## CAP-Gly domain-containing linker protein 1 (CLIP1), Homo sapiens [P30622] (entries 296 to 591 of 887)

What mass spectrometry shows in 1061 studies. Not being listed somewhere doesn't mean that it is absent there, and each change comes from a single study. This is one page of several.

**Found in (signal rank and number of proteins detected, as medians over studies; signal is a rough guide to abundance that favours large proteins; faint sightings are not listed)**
HPNE cells: #1500 of 4900 (1 study)
head and neck squamous cell carcinoma tumor: #2000 of 9200 (1 study)
KG-1a cells: #1600 of 6000 (1 study)
293T cells (Homo sapiens with Severe acute respiratory syndrome coronavirus 2): #1900 of 7600 (1 study)
lymph node perfusate: #820 of 1500 (1 study)
SK-MEL-147 cells: #1900 of 8000 (1 study)
HPAC cells: #1700 of 6100 (1 study)
EA.hy926 cells: #1900 of 7900 (2 studies, 1400 to 2400)
KGN cells: #1400 of 4100 (3 studies, 1300 to 1500)
trophectoderm-like cells: #2000 of 8600 (1 study)
293T cells: #1900 of 7600 (1 study)
NCI-H1975 cells: #1600 of 5500 (2 studies, 1100 to 2100)
lymphoma cell lines: #2100 of 9100 (1 study)
H1944 cells: #1100 of 2700 (1 study)
BT-474 cells: #1700 of 5800 (4 studies, 640 to 3300)
tumor interstitial fluid: #1000 of 2200 (1 study)
prostate: #1500 of 4700 (2 studies, 1400 to 1600)
placental villi (Homo sapiens with Zika virus): #1300 of 3200 (1 study)
podocytes: #1100 of 2700 (2 studies, 1100 to 1200)
blood serum: #810 of 1300 (1 study)
DKFZ-BT40 cells: #1700 of 5600 (1 study)
HFE145 cells: #1100 of 2400 (1 study)
MCF10A cells: #1800 of 6300 (7 studies, 1200 to 3500)
nasal epithelium ALI culture (Homo sapiens with Severe acute respiratory syndrome coronavirus 2): #1500 of 4300 (1 study)
skeletal muscle myotubes: #1300 of 3400 (2 studies, 710 to 1900)
RPTEC/TERT1 cells: #1300 of 3300 (2 studies, 1100 to 1500)
H4 neuroglioma cells: #1300 of 3500 (1 study)
nasal epithelium ALI culture: #1500 of 4300 (1 study)
OCI-AML2 cells: #1800 of 6100 (1 study)
coronary artery endothelial cells: #1400 of 3900 (4 studies, 1100 to 2600)
MO3.13 cells: #810 of 1300 (2 studies, 610 to 1000)
U2OS cells: #1700 of 5900 (16 studies, middle half 1200 to 2400)
uterine fluid: #1100 of 2400 (1 study)
NCI-H838 cells: #1300 of 3100 (1 study)
melanoma: #2000 of 7300 (3 studies, 910 to 3200)
Flp-In 293 cells: #2000 of 7700 (1 study)
NCI-H23 cells: #1700 of 5400 (2 studies, 1300 to 2000)
lung: #1700 of 5300 (6 studies, 690 to 3200)
ES-2 cells: #1600 of 4800 (1 study)
Kasumi-1 cells: #1600 of 5000 (2 studies, 1500 to 1800)
SK-N-SH cells (Homo sapiens with Severe acute respiratory syndrome coronavirus 2): #1600 of 4600 (1 study)
KURAMOCHI cells: #1700 of 5100 (1 study)
left ventricle: #1700 of 5000 (5 studies, 920 to 3400)
HFF-1 cells: #1600 of 4700 (4 studies, 1200 to 2800)
OV81.2 cells: #2000 of 7200 (1 study)
KYSE-270 cells: #2100 of 8300 (1 study)
prostate tumor orthograft (Homo sapiens with Mus musculus): #1300 of 3000 (1 study)
HPAF-II cells: #1200 of 2700 (3 studies, 930 to 1600)
Ramos cells: #1700 of 5500 (2 studies, 1100 to 2300)
NIH:OVCAR-3 cells: #1600 of 4900 (1 study)
HMy2.C1R cells: #2100 of 7700 (1 study)
memory T cells: #1800 of 5500 (1 study)
dermal fibroblasts: #1700 of 5300 (10 studies, middle half 1200 to 1900)
HUVEC: #1900 of 6300 (6 studies, 710 to 3900)
alveolar type 2 epithelial cells: #1200 of 2600 (1 study)
JHOC-5 cells: #2000 of 6900 (2 studies, 1200 to 2800)
A549-ACE2 cells (Homo sapiens with Severe acute respiratory syndrome coronavirus 2): #1800 of 5700 (3 studies, 120 to 1900)
monocyte-derived macrophages: #1800 of 5700 (7 studies, 1200 to 2900)
CaOV3 cells: #1700 of 5000 (1 study)
type 2 skeletal muscle fibers: #1100 of 1900 (1 study)
H441 cells: #2100 of 7700 (2 studies, 2000 to 2200)
T-ALL cells: #2100 of 7500 (1 study)
A549-ACE2 cells: #1800 of 5700 (3 studies, 140 to 2000)
A2780 cells: #1900 of 6100 (4 studies, 1400 to 3500)
hepatocyte spheroids: #1400 of 3400 (2 studies, 1400 to 1500)
iPSC-derived midbrain progenitor cells: #2000 of 6700 (1 study)
brain microvascular endothelial cells: #1700 of 4900 (5 studies, 1200 to 2400)
monocytes: #1400 of 3400 (2 studies, 1400 to 1500)
HBEC3-KT cells: #1700 of 4600 (1 study)
Capan-2 cells: #1700 of 4900 (1 study)
granulosa cells: #1600 of 4000 (4 studies, 990 to 2300)
A375 cells: #1900 of 6000 (12 studies, middle half 1500 to 3200)
VL-17A cells: #1900 of 6100 (1 study)
A431/CCKBR cells: #1500 of 3500 (1 study)
A549-ACE2 cells (Homo sapiens with Severe acute respiratory syndrome-related coronavirus): #1900 of 5700 (1 study)
primary hepatocytes: #1800 of 5400 (2 studies, 1300 to 2300)
SH-SY5Y cells: #2300 of 8400 (9 studies, middle half 1900 to 4300)
entorhinal cortex: #1700 of 4800 (1 study)
type 1 skeletal muscle fibers: #1100 of 1900 (1 study)
oral squamous cell carcinoma: #1700 of 4600 (1 study)
MCF-7 cells: #2000 of 6100 (22 studies, middle half 1300 to 2800)
keratinocytes: #1600 of 4100 (6 studies, 980 to 2200)
lentoid bodies: #2300 of 8700 (1 study)
bronchoalveolar lavage fluid: #1100 of 1900 (2 studies, 1000 to 1100)
NCI-H2030 cells: #1900 of 5600 (2 studies, 1700 to 2100)
aortic endothelial cells: #2000 of 6100 (2 studies, 1600 to 2300)
epidermis of skin equivalent: #1500 of 3700 (1 study)
NCI-H292 cells: #2000 of 6000 (1 study)
PL45 cells: #1300 of 2500 (1 study)
iPSC-derived dopaminergic neurons: #2400 of 8800 (1 study)
transplanted colon organoids: #1700 of 4700 (1 study)
pluripotent stem cell-derived neurons: #1600 of 4100 (1 study)
Huh1 cells: #2000 of 5900 (2 studies, 670 to 3300)
NCI-H1650 cells: #1500 of 3300 (1 study)
SW620 cells: #2200 of 7300 (2 studies, 1400 to 3000)
cardiac endothelial cells: #2400 of 8400 (1 study)
colon goblet cells: #2100 of 6800 (1 study)
ERα-CALUX cells: #1800 of 4700 (1 study)
THP-1 macrophages: #1900 of 5500 (7 studies, 480 to 3200)
SET-2 cells: #2000 of 5900 (1 study)
SeAx cells: #1500 of 3500 (1 study)
MNT-1 cells: #2000 of 5800 (2 studies, 1700 to 2200)
colon organoids: #1900 of 5400 (2 studies, 1600 to 2300)
pancreatic ductal adenocarcinoma cells: #990 of 1400 (1 study)
HAP1 cells: #2200 of 7100 (10 studies, middle half 1200 to 3400)
blood outgrowth endothelial cells: #2400 of 8300 (1 study)
liver endothelial cells: #2400 of 8400 (1 study)
451Lu cells: #1700 of 4000 (1 study)
U1 cells (Homo sapiens with Human immunodeficiency virus 1): #2100 of 6400 (1 study)
cholangiocytes: #2300 of 7500 (1 study)
stem cell-derived islets: #1800 of 4700 (1 study)
RD cells: #2300 of 7700 (2 studies, 1000 to 3700)
cerebral cortex: #2000 of 5500 (4 studies, 1400 to 2900)
SCaBER cells: #2000 of 5400 (1 study)
germinal vesicle oocytes: #2100 of 6000 (1 study)
HEL92.1.7 cells: #2100 of 5800 (1 study)
UM-UC-3 cells: #1700 of 4100 (2 studies, 1400 to 2100)
pheochromocytoma cells: #1600 of 3600 (1 study)
liver: #1900 of 4800 (13 studies, middle half 1600 to 2600)
HCT116 cells: #2100 of 5800 (27 studies, middle half 1200 to 2300)
colon: #1800 of 4600 (4 studies, 510 to 2400)
ECRF24 cells: #1600 of 3300 (1 study)
kidney endothelial cells: #2500 of 8500 (1 study)
Huh7 cells: #2400 of 7500 (8 studies, middle half 1500 to 3000)
pancreatic stroma: #2000 of 5300 (1 study)
92-1 cells: #1500 of 2900 (1 study)
DLD-1 cells: #1900 of 4600 (7 studies, 810 to 3300)
Calu-3 cells: #2400 of 7400 (2 studies, 1900 to 2900)
U937 cells: #2100 of 5800 (5 studies, 1500 to 2200)
hCMEC/D3 cells: #2100 of 5500 (2 studies, 1700 to 2400)
BT40 cells: #1900 of 4600 (1 study)
KM12SM cells: #2300 of 6700 (1 study)
lung endothelial cells: #2600 of 8500 (1 study)
KMS-34 cells: #1900 of 4700 (1 study)
naive T cells: #2100 of 5400 (1 study)
umbilical vein endothelial cells: #2100 of 5400 (5 studies, 850 to 3400)
SGBS preadipocytes: #1400 of 2600 (1 study)
SW480 cells: #2300 of 6900 (7 studies, 700 to 4400)
brain endothelial cells: #2600 of 8500 (1 study)
cerebral organoids: #2300 of 6500 (6 studies, 890 to 4300)
embryonic stem cells: #2600 of 8100 (4 studies, 900 to 4900)
tumor-associated macrophages: #1900 of 4700 (2 studies, 1600 to 2200)
induced hepatocytes: #2200 of 5900 (1 study)
prostate cancer cells: #2200 of 5800 (2 studies, 1300 to 3100)
THP-1 cells: #2200 of 6000 (6 studies, 1700 to 4000)
glioblastoma tumor: #1600 of 3100 (1 study)
blood neutrophils: #1800 of 4000 (6 studies, 970 to 2800)
ileum: #1700 of 3500 (1 study)
SEM cells: #2600 of 8100 (1 study)
ovarian tumor: #2500 of 7300 (3 studies, 2400 to 3400)
sputum: #1300 of 1900 (2 studies)
UMRC-2 cells: #1400 of 2400 (1 study)
SK-MEL-2 cells: #2300 of 6600 (1 study)
H1975 cells: #1600 of 3000 (1 study)
meninges: #1400 of 2400 (1 study)
BT12 cells: #1400 of 2400 (1 study)
H4 cells: #2100 of 5100 (1 study)
HFF-1 cells (Homo sapiens with Monkeypox virus): #1600 of 3000 (1 study)
A431 cells: #2600 of 7900 (3 studies, 2300 to 3700)
differentiated neural progenitor cells: #2300 of 5900 (1 study)
iPSC-derived microglia: #2400 of 6700 (2 studies, 730 to 4100)
H1299 cells: #2500 of 7300 (3 studies, 1200 to 2800)
MelJuSo cells: #2400 of 6700 (1 study)
placenta: #1300 of 2100 (2 studies, 910 to 1800)
exocrine pancreas parenchyma: #2300 of 5900 (1 study)
LN-18 cells: #1400 of 2300 (1 study)
astrocytes (Homo sapiens with Severe acute respiratory syndrome coronavirus 2): #2200 of 5600 (1 study)
BJ fibroblasts: #1500 of 2500 (1 study)
appendix: #1300 of 2000 (1 study)
HEK293T cells (Homo sapiens with Severe acute respiratory syndrome coronavirus 2): #2100 of 5200 (1 study)
breast tumor: #2000 of 4500 (4 studies, 1900 to 2700)
2-cell embryo: #2300 of 6100 (1 study)
colon mucosa: #2100 of 4900 (1 study)
HT-1080 cells: #2100 of 4600 (4 studies, 780 to 3300)
AC16 cells: #2400 of 6500 (2 studies, 2300 to 2600)
proximal tubular epithelial cells: #2400 of 6400 (1 study)
KM12C cells: #2500 of 6800 (1 study)
OKF6/TERT1 cells: #2000 of 4100 (1 study)
astrocytes (Homo sapiens with Human immunodeficiency virus 1 with Severe acute respiratory syndrome coronavirus 2): #2300 of 5600 (1 study)
HepG2 cells: #2500 of 6700 (17 studies, middle half 2000 to 3600)
OVSAHO cells: #2200 of 5000 (1 study)
JeKo-1 cells: #2300 of 5500 (1 study)
MFM223 and MDA-MB-231 cells: #2600 of 6900 (1 study)
urine: #1500 of 2300 (1 study)
prostate cancer organoids: #2600 of 7100 (1 study)
lung adenocarcinoma cells: #2600 of 7100 (2 studies, 1000 to 4200)
lung tumor: #2400 of 5700 (4 studies, 1000 to 4100)
PSN1 cells: #3000 of 8900 (1 study)
limbal epithelial stem cells: #2000 of 4100 (1 study)
left ventricle myocardium: #1600 of 2700 (1 study)
premotor cortex: #1900 of 3700 (1 study)
ovarian carcinoma: #2100 of 4400 (1 study)
CFPAC-1 cells: #1500 of 2300 (1 study)
pancreas: #2500 of 6200 (3 studies, 2100 to 4000)
colon cancer cells: #2500 of 6100 (1 study)
adrenal gland: #2700 of 6900 (2 studies, 2400 to 2900)
WPMY-1 cells: #1800 of 3100 (1 study)
bone marrow stromal cells: #1700 of 2800 (2 studies, 680 to 2700)
RPMI-8226 cells: #2500 of 6200 (2 studies, 2300 to 2700)
N/TERT keratinocytes: #2200 of 4700 (1 study)
ME-1 cells: #2500 of 5800 (1 study)
infrarenal aorta: #1600 of 2300 (1 study)
colorectal tumor: #2800 of 7000 (2 studies, 2700 to 2800)
cytotrophoblast progenitor cells: #1800 of 2900 (1 study)
IGROV1 cells: #2400 of 5200 (1 study)
Caco-2 cells: #2400 of 5200 (5 studies, 1400 to 3000)
HEK293T cells: #2600 of 6300 (26 studies, middle half 1200 to 3400)
K562 cells: #2800 of 6900 (17 studies, middle half 870 to 3800)
HEK293 cells: #2800 of 7100 (31 studies, middle half 1300 to 3700)
HMEC-1 cells: #1900 of 3300 (1 study)
cultured adipocytes: #2600 of 6000 (1 study)
internal thoracic artery endothelial cells: #1800 of 3000 (1 study)
SW1710 cells: #1700 of 2500 (1 study)
subcutaneous adipose tissue: #2300 of 4800 (2 studies, 1900 to 2800)
astrocytes: #2300 of 4800 (2 studies, 2200 to 2500)
hepatocytes: #2100 of 3800 (6 studies, 1800 to 2300)
brain: #2400 of 4900 (4 studies, 2000 to 2800)
myocardium: #1800 of 2800 (1 study)
OVCAR-3 cells: #2900 of 7300 (3 studies, 1400 to 5100)
cerebellum: #2000 of 3500 (4 studies, 1800 to 2500)
AGS cells: #2500 of 5300 (3 studies, 2200 to 2700)
adipose tissue mast cells: #1900 of 3000 (1 study)
T cells: #2400 of 4800 (4 studies, 2200 to 3000)
Mast97 cells: #3200 of 8700 (1 study)
pancreatic tumor epithelium: #1900 of 3200 (1 study)
bone marrow mesenchymal progenitor cells: #2000 of 3500 (1 study)
iPSC-derived macrophages: #2500 of 5300 (3 studies, 1600 to 3600)
PLB-985 cells: #2700 of 5900 (1 study)
MOLM-13 cells: #2700 of 5800 (3 studies, 1700 to 5200)
iPSC-derived astrocytes: #2900 of 6800 (4 studies, 1400 to 3300)
AML cells: #2700 of 6000 (3 studies, 660 to 3300)
EGI-1 cells: #2700 of 5800 (1 study)
SK-MEL-239 cells: #2400 of 4700 (1 study)
paraganglioma: #2100 of 3500 (1 study)
SW1463 cells: #3300 of 8600 (1 study)
glioblastoma stem cells: #2100 of 3400 (1 study)
kidney: #2400 of 4500 (3 studies, 780 to 2800)
C-28/I2 cells: #2200 of 3800 (1 study)
HGEK-16 gingival keratinocytes (Homo sapiens with Aggregatibacter aphrophilus with Aggregatibacter actinomycetemcomitans): #2100 of 3300 (1 study)
MAST109 cells: #3300 of 8700 (1 study)
thyroid gland: #2300 of 4100 (2 studies, 1800 to 2800)
C3A cells: #2100 of 3400 (1 study)
iPSC-derived cortical neurons: #2700 of 5500 (2 studies, 1300 to 4000)
H460 cells: #2500 of 4800 (2 studies, 1500 to 3500)
exocrine pancreas: #2800 of 5800 (2 studies, 2700 to 2900)
intestinal organoid monolayers (Homo sapiens with microbial community): #2900 of 6300 (1 study)
low-grade serous ovarian cancer cells: #2100 of 3400 (1 study)
medulloblastoma: #3200 of 7700 (2 studies, 2700 to 3700)
KCNR cells: #3400 of 8700 (1 study)
anterior lens capsule: #2700 of 5500 (1 study)
MOLT-4 cells: #2900 of 6100 (1 study)
skin mast cells: #2000 of 2900 (1 study)
thoracic aorta: #3100 of 6800 (1 study)
NT2 cells: #2900 of 6100 (2 studies, 1400 to 4500)
DAOY cells: #2900 of 5900 (2 studies, 2800 to 3100)
cardiac fibroblasts: #2100 of 3200 (2 studies, 1700 to 2600)
T-REx-293 cells: #3200 of 7100 (2 studies, 1800 to 4600)
intermediate monocytes: #2400 of 4100 (1 study)
chronic lymphocytic leukemia cells: #2300 of 3600 (2 studies, 1900 to 2700)
articular chondrocytes: #3200 of 7200 (1 study)
interventricular septum: #2800 of 5400 (1 study)
NB1 cells: #3500 of 8300 (2 studies, 2000 to 5000)
VCaP cells: #3200 of 7100 (1 study)
blastocyst: #2900 of 5800 (1 study)
frontal cortex: #2400 of 3900 (4 studies, 2100 to 2600)
LPS141 cells: #3100 of 6600 (1 study)
Jurkat cells: #3100 of 6500 (14 studies, middle half 1900 to 3600)
iPSC-derived neurons: #3500 of 8100 (3 studies, 330 to 3800)
microglia: #3300 of 7200 (1 study)
HGEK-16 gingival keratinocytes: #2100 of 3100 (1 study)
HGEK-16 gingival keratinocytes (Homo sapiens with Aggregatibacter aphrophilus): #2200 of 3300 (1 study)
occipital cortex: #2400 of 3800 (1 study)
NT2-D1 cells: #2700 of 4800 (1 study)
SW48 cells: #2300 of 3400 (1 study)
breast: #3200 of 6600 (2 studies, 2100 to 4400)
Flp-In T-REx 293 cells: #3700 of 8300 (1 study)
HGEK-16 gingival keratinocytes (Homo sapiens with Aggregatibacter actinomycetemcomitans): #2300 of 3300 (1 study)
iPSC-derived cardiomyocytes: #3300 of 6500 (3 studies, 2300 to 3800)
temporal cortex: #2800 of 4800 (2 studies, 2500 to 3100)
craniopharyngioma: #2900 of 5300 (1 study)
medulloblastoma tumor: #3700 of 8300 (1 study)
NLF cells: #2500 of 3600 (1 study)
hESC-derived organoids: #3500 of 7200 (1 study)
liver metastasis: #3500 of 7000 (1 study)
NBL-S cells: #2600 of 3900 (1 study)
patient-derived glioblastoma cells: #2700 of 4100 (1 study)
substantia nigra: #3000 of 5000 (2 studies, 2600 to 3400)
parietal cortex: #2600 of 3700 (1 study)
HCC1937 cells: #2700 of 4100 (1 study)
carotid atherosclerotic plaque: #2800 of 4400 (1 study)
143B cells: #2800 of 4500 (1 study)
dentate gyrus: #3000 of 4900 (1 study)
monocyte-derived mature dendritic cells (Homo sapiens with Human alphaherpesvirus 1): #2700 of 3900 (1 study)
T24 cells: #3200 of 5700 (3 studies, 1200 to 3800)
iPSC-derived cardiac cells: #3600 of 6800 (1 study)
LGG275 astrocytoma cells: #3200 of 5300 (1 study)